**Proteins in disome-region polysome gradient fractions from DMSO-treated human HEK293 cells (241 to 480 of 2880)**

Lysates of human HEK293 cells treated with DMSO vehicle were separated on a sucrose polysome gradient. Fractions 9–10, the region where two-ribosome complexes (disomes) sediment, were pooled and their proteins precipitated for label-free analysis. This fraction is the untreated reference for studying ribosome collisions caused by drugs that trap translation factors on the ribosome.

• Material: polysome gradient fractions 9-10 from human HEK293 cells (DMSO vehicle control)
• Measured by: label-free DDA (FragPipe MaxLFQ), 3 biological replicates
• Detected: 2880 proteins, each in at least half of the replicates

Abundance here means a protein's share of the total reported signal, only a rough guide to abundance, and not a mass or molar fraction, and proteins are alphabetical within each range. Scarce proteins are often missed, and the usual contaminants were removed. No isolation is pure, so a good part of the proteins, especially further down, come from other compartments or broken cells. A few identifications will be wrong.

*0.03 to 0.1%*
gene name	annotated in
ACTG1	cytoplasm and cytoskeleton
ALDOA	cytoplasm and myofibril
AP3D1	cytoplasm and Golgi
ATP2A2	endoplasmic reticulum and sarcoplasmic reticulum membrane
ATP5F1C	mitochondrion
CCT3	cytoplasm
CLN6	endoplasmic reticulum
CLTC	cytoplasmic vesicle membrane and membrane
COPG2	cytoplasm and cytosol
DAP3	mitochondrion
DMXL1	
DNAJA1	membrane and cytoplasm
DPM1	endoplasmic reticulum
EEF1E1	cytoplasm and cytosol
EIF3B	cytoplasm and stress granule
EIF3G	cytoplasm and nucleus
EIF3I	cytoplasm
ELOVL5	endoplasmic reticulum and cell projection
GEMIN2	nucleus and gem
GNL3	nucleus and nucleolus
H1-10	nucleus and chromosome
H2BC5	nucleus and chromosome
HNRNPD	nucleus and cytoplasm
HSP90AA1	nucleus and cytoplasm
ILF2	nucleus and nucleolus
KPNA2	cytoplasm and nucleus
LAS1L	nucleus and nucleolus
MCM7	nucleus and chromosome
MRPL2	mitochondrion
MRPL24	mitochondrion
MRPL39	mitochondrion
MRPS11	mitochondrion
MRPS17	mitochondrion
MRPS30	mitochondrion
MRPS31	mitochondrion
MRPS9	mitochondrion
MTA2	nucleus
MTOR	lysosome and endoplasmic reticulum
NAMPT	nucleus and cytoplasm
NDUFA12	mitochondrion
NDUFA9	mitochondrion
NDUFS2	mitochondrion
NDUFV1	mitochondrion
NONO	nucleus and nucleolus
NSUN2	nucleus and nucleolus
NUP93	nucleus and nuclear pore complex
PELP1	nucleus and nucleolus
PKM	cytoplasm and nucleus
PRPF6	nucleus and nucleoplasm
PRPF8	nucleus
RFC2	nucleus
RPL35	cytoplasm
RPL36A	cytoplasm
RRBP1	endoplasmic reticulum
RUVBL2	nucleus and nucleoplasm
SAMM50	mitochondrion and cytoplasm
SLC25A10	mitochondrion
SLC25A24	mitochondrion
SMARCC1	nucleus and cytoplasm
SNRNP70	nucleus and nucleoplasm
SRSF10	nucleus and cytoplasm
STRAP	cytoplasm and nucleus
TMEM33	endoplasmic reticulum and melanosome
TRIM28	nucleus
TRMT10C	mitochondrion
TTN	cytoplasm and nucleus
TXN	nucleus and cytoplasm
UBR5	nucleus and cytoplasm
XPO7	cytoplasm and nucleus
YBX1	cytoplasm and nucleus

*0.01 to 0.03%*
gene name	annotated in
ACACA	cytoplasm and cytosol
AHSA1	cytoplasm and cytosol
AIFM1	mitochondrion and cytoplasm
AKAP8L	nucleus and pml body
ANAPC7	cytoplasm and cytoskeleton
ANXA5	
AP3B1	cytoplasmic vesicle and clathrin-coated vesicle membrane
ARCN1	cytoplasm and Golgi
ASCC1	nucleus
ATP5PO	mitochondrion
AUP1	endoplasmic reticulum and lipid droplet
BAZ1A	nucleus
BAZ1B	nucleus
CAD	cytoplasm and nucleus
CCAR1	cytoplasm and perinuclear region
CCT2	cytoplasm
CCT5	cytoplasm and cytoskeleton
CCT7	cytoplasm
CERS2	endoplasmic reticulum
CHCHD3	mitochondrion and cytoplasm
CHD3	nucleus and pml body
CKB	cytoplasm and cytosol
CLPB	mitochondrion
CNOT3	cytoplasm and nucleus
CSNK2A1	nucleus
CTNND1	cell junction and adherens junction
DDOST	endoplasmic reticulum
DDX17	nucleus and nucleolus
DDX19A	cytoplasm and nucleus
DDX23	nucleus and chromosome
DDX47	nucleus and nucleolus
DDX50	nucleus and nucleolus
DDX52	nucleus and nucleolus
DHCR24	endoplasmic reticulum and Golgi
DIMT1	nucleus and nucleoplasm
DLAT	mitochondrion
DNAJA2	membrane
DNAJA3	mitochondrion and cytoplasm
EEF1G	
EHD4	early endosome membrane and recycling endosome membrane
EIF2B4	cytoplasm and cytosol
EIF2S3	cytoplasm and cytosol
EIF3C	cytoplasm
EIF3D	cytoplasm
EIF3E	cytoplasm and nucleus
ERICH5	
EXOC3	cytoplasm and perinuclear region
EXOC6	cytoplasm and perinuclear region
FAU	cytoplasm and nucleus
FBL	nucleus and nucleolus
FLOT2	cell membrane and membrane
GNL2	nucleus and nucleolus
GPATCH4	
GTF2I	cytoplasm and nucleus
GYS1	
H2AC4	nucleus and chromosome
H3C15	nucleus and chromosome
HAX1	mitochondrion and endoplasmic reticulum
HEATR1	nucleus and nucleolus
HIGD1A	mitochondrion
HNRNPA1	nucleus and cytoplasm
HNRNPF	nucleus and nucleoplasm
HNRNPK	cytoplasm and nucleus
HSD17B12	endoplasmic reticulum
HSP90B1	endoplasmic reticulum and sarcoplasmic reticulum lumen
IPO8	cytoplasm and nucleus
IQGAP1	cell membrane and nucleus
IRAK1	cytoplasm and nucleus
LYAR	nucleus and nucleolus
MCM6	nucleus and chromosome
MDH2	mitochondrion
MICOS13	mitochondrion
MLST8	lysosome and cytoplasm
MOV10	cytoplasm and p-body
MRPL1	mitochondrion
MRPL12	mitochondrion
MRPL15	mitochondrion
MRPL16	mitochondrion
MRPL22	mitochondrion
MRPL27	mitochondrion
MRPL3	mitochondrion
MRPL38	mitochondrion
MRPL44	mitochondrion
MRPL9	mitochondrion
MRPS25	mitochondrion
MRPS27	cytoplasm and mitochondrion
MRPS5	mitochondrion
MRTO4	nucleus and nucleolus
MT-CO2	mitochondrion
MTX2	mitochondrion
MYO1C	cytoplasm and nucleus
NCAPG	nucleus and cytoplasm
NCAPG2	nucleus
NCLN	endoplasmic reticulum
NOL9	nucleus and nucleolus
NOP2	nucleus and nucleolus
NPM1	nucleus and nucleolus
NUP107	nucleus and nuclear pore complex
NUP214	nucleus and nuclear pore complex
NXF1	nucleus and nucleoplasm
OPA1	mitochondrion
PA2G4	cytoplasm and nucleus
PATZ1	nucleus
PCBP1	nucleus and cytoplasm
PCM1	cytoplasm and cytoskeleton
PDS5A	nucleus
PKP2	nucleus and cell junction
PRKRA	cytoplasm and perinuclear region
PSMC2	cytoplasm
PSMC3	cytoplasm and nucleus
PSMC4	cytoplasm and nucleus
PSMC5	cytoplasm and nucleus
PSMD2	
PSMD6	
PUM1	cytoplasm and p-body
RABL3	
RAD50	nucleus and chromosome
RAE1	cytoplasm and nucleus
RANBP2	nucleus and nuclear pore complex
RBBP7	nucleus
RBM14	nucleus and nucleolus
RBM28	nucleus and nucleolus
RBM34	nucleus and nucleolus
RBM4	nucleus and nucleolus
RBM8A	nucleus and cytoplasm
RFC1	nucleus
RFC4	nucleus
RFC5	nucleus
RPN2	endoplasmic reticulum
RPS26	cytoplasm and cytosol
RPS29	cytoplasm and cytosol
RRP1B	nucleus and nucleolus
RUVBL1	nucleus and nucleoplasm
SAP18	nucleus and cytoplasm
SDAD1	nucleus and nucleolus
SF3B3	nucleus
SFXN1	mitochondrion
SKIC2	nucleus and cytoplasm
SLC16A1	cell membrane and basolateral cell membrane
SLC1A5	cell membrane and melanosome
SLC25A22	mitochondrion
SMARCA4	nucleus
SMARCE1	nucleus
SMC2	nucleus and cytoplasm
SMC4	nucleus and cytoplasm
SNRPD3	cytoplasm and cytosol
SRP72	cytoplasm and endoplasmic reticulum
SRSF7	nucleus and cytoplasm
SUGP2	nucleus
SUMO2	nucleus and pml body
TARBP1	
TARBP2	cytoplasm and perinuclear region
TEX10	nucleus and nucleoplasm
THRAP3	nucleus and nucleoplasm
TIMM23	mitochondrion
TPI1	cytoplasm
TRA2A	nucleus
TRIP13	
UBA6	
UBAC2	endoplasmic reticulum
UPF1	cytoplasm and p-body
UQCRC2	mitochondrion
VDAC3	mitochondrion and membrane
XRCC5	nucleus and nucleolus
XRCC6	nucleus and chromosome
YARS1	cytoplasm and nucleus
YBX3	cytoplasm and nucleus
YWHAE	nucleus and cytoplasm
ZNF622	cytoplasm and nucleus
ZW10	cytoplasm and endoplasmic reticulum